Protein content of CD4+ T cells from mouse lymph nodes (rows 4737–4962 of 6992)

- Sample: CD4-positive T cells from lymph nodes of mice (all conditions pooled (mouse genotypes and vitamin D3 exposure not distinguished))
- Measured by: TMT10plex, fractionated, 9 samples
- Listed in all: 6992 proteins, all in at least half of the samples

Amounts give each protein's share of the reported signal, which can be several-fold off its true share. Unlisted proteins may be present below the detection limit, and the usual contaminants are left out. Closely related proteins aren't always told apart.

Gene name	Protein name	Abundance (ppm)
Gse1	Genetic suppressor element 1	26
Vat1	Synaptic vesicle membrane protein VAT-1 homolog	26
Msantd2	Myb/SANT-like DNA-binding domain-containing protein 2	26
Uxs1	UDP-glucuronic acid decarboxylase 1	26
Cdc20	Cell division cycle protein 20 homolog	26
Mcrs1	Microspherule protein 1	26
Dnajb12	DnaJ homolog subfamily B member 12	26
Sp2	Transcription factor Sp2	26
Zcchc7	Zinc finger CCHC domain-containing protein 7	26
Ctsf	Cathepsin F	26
Ankmy2	Ankyrin repeat and MYND domain-containing protein 2	26
Epn1	Epsin-1	26
Derpc	Decreased expression in renal and prostate cancer protein	26
Bcl7a	B-cell CLL/lymphoma 7 protein family member A	26
Pias1	E3 SUMO-protein ligase PIAS1	26
Recql4	ATP-dependent DNA helicase Q4	26
Vrk2	Serine/threonine-protein kinase VRK2	26
R3hcc1	R3H and coiled-coil domain-containing protein 1	26
Uqcr10	Cytochrome b-c1 complex subunit 9	26
Cemip	Cell migration-inducing and hyaluronan-binding protein	26
Brf1	Transcription factor IIIB 90 kDa subunit	26
Pigu	GPI-anchor transamidase component PIGU	26
Brap	BRCA1-associated protein	26
Supt7l	STAGA complex 65 subunit gamma	26
Shq1	Protein SHQ1 homolog	26
Dctn5	Dynactin subunit 5	26
Pfdn4	Prefoldin subunit 4	26
Nme4	Nucleoside diphosphate kinase, mitochondrial	26
Nup42	Nucleoporin NUP42	26
Eif4a2	Eukaryotic initiation factor 4A-II	26
Mrpl18	Large ribosomal subunit protein uL18m	26
Letmd1	LETM1 domain-containing protein 1	26
Dph6	Diphthine--ammonia ligase	26
Pole3	DNA polymerase epsilon subunit 3	26
Armcx3	Armadillo repeat-containing X-linked protein 3	26
Mtres1	Mitochondrial transcription rescue factor 1	26
Ggh	Gamma-glutamyl hydrolase	26
Commd6	COMM domain-containing protein 6	26
Bend3	BEN domain-containing protein 3	26
Dad1	Dolichyl-diphosphooligosaccharide--protein glycosyltransferase subunit DAD1	26
Zng1	Zinc-regulated GTPase metalloprotein activator 1	26
Soat1	Sterol O-acyltransferase 1	26
Mapk7	Mitogen-activated protein kinase 7	26
Pmf1	Polyamine-modulated factor 1	26
Stom	Stomatin	26
Mkrn1	E3 ubiquitin-protein ligase makorin-1	26
L2hgdh	L-2-hydroxyglutarate dehydrogenase, mitochondrial	26
Tnfrsf4	Tumor necrosis factor receptor superfamily member 4	26
Gsk3a	Glycogen synthase kinase-3 alpha	26
Tbc1d4	TBC1 domain family member 4	26
Cln5	Bis(monoacylglycero)phosphate synthase CLN5	26
Stam	Signal transducing adapter molecule 1	26
Osbpl2	Oxysterol-binding protein-related protein 2	26
Sco2	Protein SCO2 homolog, mitochondrial	26
Smpdl3b	Acid sphingomyelinase-like phosphodiesterase 3b	26
Zbtb1	Zinc finger and BTB domain-containing protein 1	26
Vti1a	Vesicle transport through interaction with t-SNAREs homolog 1A	26
Sike1	Suppressor of IKBKE 1	25
Cox19	Cytochrome c oxidase assembly protein COX19	25
Fads1	Acyl-CoA (8-3)-desaturase	25
Mrpl55	Large ribosomal subunit protein mL55	25
Ube2e2/Ube2e3	Ubiquitin-conjugating enzyme E2 E2	25
Pcmtd2	Protein-L-isoaspartate O-methyltransferase domain-containing protein 2	25
Terf1	Telomeric repeat-binding factor 1	25
Vps16	Vacuolar protein sorting-associated protein 16 homolog	25
Dnajc24	DnaJ homolog subfamily C member 24	25
Cnpy2	Protein canopy homolog 2	25
Carhsp1	Calcium-regulated heat stable protein 1	25
Tbc1d9b	TBC1 domain family member 9B	25
Brk1	Protein BRICK1	25
Sec61b	Protein transport protein Sec61 subunit beta	25
Fsip2	Fibrous sheath-interacting protein 2	25
Isca2	Iron-sulfur cluster assembly 2 homolog, mitochondrial	25
Ankrd27	Ankyrin repeat domain-containing protein 27	25
Slc25a17	Peroxisomal membrane protein PMP34	25
Actr5	Actin-related protein 5	25
Nenf	Neudesin	25
Rbbp8	DNA endonuclease RBBP8	25
Mfge8	Lactadherin	25
Ecd	Protein ecdysoneless homolog	25
Bet1	BET1 homolog	25
Ikzf4	Zinc finger protein Eos	25
Tbrg1	Transforming growth factor beta regulator 1	25
Fn1	Fibronectin	25
Capn7	Calpain-7	25
Hira	Protein HIRA	25
Coq5	2-methoxy-6-polyprenyl-1,4-benzoquinol methylase, mitochondrial	25
Agpat5	1-acyl-sn-glycerol-3-phosphate acyltransferase epsilon	25
Nanp	N-acylneuraminate-9-phosphatase	25
Phf21a	PHD finger protein 21A	25
Rhoh	Rho-related GTP-binding protein RhoH	25
Bltp1	Bridge-like lipid transfer protein family member 1	25
Numb	Protein numb homolog	25
Zdhhc5	Palmitoyltransferase ZDHHC5	25
Ndrg3	Protein NDRG3	25
Abcg1	ATP-binding cassette sub-family G member 1	25
Gtf2a2	Transcription initiation factor IIA subunit 2	25
Dynlrb1	Dynein light chain roadblock-type 1	25
Ifitm2	Interferon-induced transmembrane protein 2	25
Dnaja4	DnaJ homolog subfamily A member 4	25
Klc3	Kinesin light chain 3	25
Phkb	Phosphorylase b kinase regulatory subunit beta	25
Map3k3	Mitogen-activated protein kinase kinase kinase 3	25
Klhl6	Kelch-like protein 6	25
Alg11	GDP-Man:Man(3)GlcNAc(2)-PP-Dol alpha-1,2-mannosyltransferase	25
Gmnn	Geminin	24
Znf608	Zinc finger protein 608	24
Ogg1	N-glycosylase/DNA lyase	24
Txnip	Thioredoxin-interacting protein	24
Ppp2r2d	Serine/threonine-protein phosphatase 2A 55 kDa regulatory subunit B delta isoform	24
Ring1	E3 ubiquitin-protein ligase RING1	24
Psrc1	Proline/serine-rich coiled-coil protein 1	24
Cars2	Probable cysteine--tRNA ligase, mitochondrial	24
Bcl2l11	Bcl-2-like protein 11	24
Bckdk	Branched-chain alpha-ketoacid dehydrogenase kinase	24
Stil	SCL-interrupting locus protein homolog	24
Pef1	Peflin	24
Rala	Ras-related protein Ral-A	24
Pex3	Peroxisomal biogenesis factor 3	24
Ctnnb1	Catenin beta-1	24
Matk	Megakaryocyte-associated tyrosine-protein kinase	24
Kif18a	Kinesin-like protein KIF18A	24
Brat1	Integrator complex assembly factor BRAT1	24
Tex2	Testis-expressed protein 2	24
Mnt	Max-binding protein MNT	24
Elovl5	Very long chain fatty acid elongase 5	24
Znhit3	Zinc finger HIT domain-containing protein 3	24
Foxk2	Forkhead box protein K2	24
Crip2	Cysteine-rich protein 2	24
Kmt5c	Histone-lysine N-methyltransferase KMT5C	24
Mob3a	MOB kinase activator 3A	24
Ptprf	Receptor-type tyrosine-protein phosphatase F	24
Sap30l	Histone deacetylase complex subunit SAP30L	24
Serf2/Serf1	Small EDRK-rich factor 2	24
Nfat5	Nuclear factor of activated T-cells 5	24
Znf654	Zinc finger protein 654	24
Ano10	Anoctamin-10	24
Relch	RAB11-binding protein RELCH	24
Znf706	Zinc finger protein 706	24
Gm4782		24
Crbn	Protein cereblon	24
Hcfc2	Host cell factor 2	24
Bid	BH3-interacting domain death agonist	24
Pde6d	Retinal rod rhodopsin-sensitive cGMP 3',5'-cyclic phosphodiesterase subunit delta	24
Shfl	Shiftless antiviral inhibitor of ribosomal frameshifting protein homolog	24
Mrpl54	Large ribosomal subunit protein mL54	24
Tmem126a	Transmembrane protein 126A	24
Cep41	Centrosomal protein of 41 kDa	24
Sinhcaf	SIN3-HDAC complex-associated factor	24
Tyw5	tRNA wybutosine-synthesizing protein 5	24
Mast3	Microtubule-associated serine/threonine-protein kinase 3	24
Dohh	Deoxyhypusine hydroxylase	24
Ddx28	Probable ATP-dependent RNA helicase DDX28	24
Padi2	Protein-arginine deiminase type-2	24
Slc35a1	CMP-sialic acid transporter	24
Sun1	SUN domain-containing protein 1	24
Abracl	Costars family protein ABRACL	24
Slc38a10	Solute carrier family 38 member 10	24
Pecam1	Platelet endothelial cell adhesion molecule	24
Fdft1	Squalene synthase	24
Coq3	Ubiquinone biosynthesis O-methyltransferase, mitochondrial	24
Zcrb1	Zinc finger CCHC-type and RNA-binding motif-containing protein 1	24
Rcc1l	RCC1-like G exchanging factor-like protein	23
Nhlrc3	NHL repeat-containing protein 3	23
Uqcc1	Ubiquinol-cytochrome c reductase complex assembly factor 1	23
Ireb2	Iron-responsive element-binding protein 2	23
Uprt	Uracil phosphoribosyltransferase homolog	23
Zfp36l2	mRNA decay activator protein ZFP36L2	23
Eri3	ERI1 exoribonuclease 3	23
Cep120	Centrosomal protein of 120 kDa	23
Rdh13	Retinol dehydrogenase 13	23
Sqle	Squalene monooxygenase	23
Med13	Mediator of RNA polymerase II transcription subunit 13	23
Q80WR5	UPF0688 protein C1orf174 homolog	23
Ralb	Ras-related protein Ral-B	23
Slc30a9	Proton-coupled zinc antiporter SLC30A9, mitochondrial	23
Psmg3	Proteasome assembly chaperone 3	23
Npm3	Nucleoplasmin-3	23
Rab43	Ras-related protein Rab-43	23
Hycc1	Hyccin	23
Ap4b1	AP-4 complex subunit beta-1	23
Golph3l	Golgi phosphoprotein 3-like	23
Arid3a	AT-rich interactive domain-containing protein 3A	23
Baiap2	BAR/IMD domain-containing adapter protein 2	23
Syngr2	Synaptogyrin-2	23
Mpp7	MAGUK p55 subfamily member 7	23
Zswim8	Zinc finger SWIM domain-containing protein 8	23
Katnb1	Katanin p80 WD40 repeat-containing subunit B1	23
Dlg3	Disks large homolog 3	23
Pex5	Peroxisomal targeting signal 1 receptor	23
Rasgrp2	RAS guanyl-releasing protein 2	23
Sgo1	Shugoshin 1	23
Dctn6	Dynactin subunit 6	23
Gpt2	Alanine aminotransferase 2	23
Camsap1	Calmodulin-regulated spectrin-associated protein 1	23
Rimoc1	RAB7A-interacting MON1-CCZ1 complex subunit 1	23
Atf7	Cyclic AMP-dependent transcription factor ATF-7	23
Neil3	Endonuclease 8-like 3	23
Polr2m	DNA-directed RNA polymerase II subunit GRINL1A	23
Gatd1	Glutamine amidotransferase-like class 1 domain-containing protein 1	23
Mlst8	Target of rapamycin complex subunit LST8	23
Eif4e3	Eukaryotic translation initiation factor 4E type 3	23
Rmdn1	Regulator of microtubule dynamics protein 1	23
Clk1	Dual specificity protein kinase CLK1	23
Slc33a1	Acetyl-coenzyme A transporter 1	23
Dnttip1	Deoxynucleotidyltransferase terminal-interacting protein 1	23
Ndfip1	NEDD4 family-interacting protein 1	23
Ammecr1l	AMMECR1-like protein	23
Zfp91	E3 ubiquitin-protein ligase ZFP91	23
Kif24	Kinesin-like protein KIF24	23
Tsen2	tRNA-splicing endonuclease subunit Sen2	23
Abi3	ABI gene family member 3	23
Rsl24d1	Probable ribosome biogenesis protein RLP24	23
Atp6ap2	Renin receptor	23
Ldlr	Low-density lipoprotein receptor	23
Selenoo	Protein adenylyltransferase SelO, mitochondrial	23
Phrf1	PHD and RING finger domain-containing protein 1	23
Ccdc59	Thyroid transcription factor 1-associated protein 26	23
Tex264	Testis-expressed protein 264 homolog	23
Pde3b	cGMP-inhibited 3',5'-cyclic phosphodiesterase 3B	23
Smg5	Nonsense-mediated mRNA decay factor SMG5	22
Mms22l	Protein MMS22-like	22
Neu1	Sialidase-1	22
Trmt61a	tRNA (adenine(58)-N(1))-methyltransferase catalytic subunit TRMT61A	22
Tbc1d8b	TBC1 domain family member 8B	22
Zfpl1	Zinc finger protein-like 1	22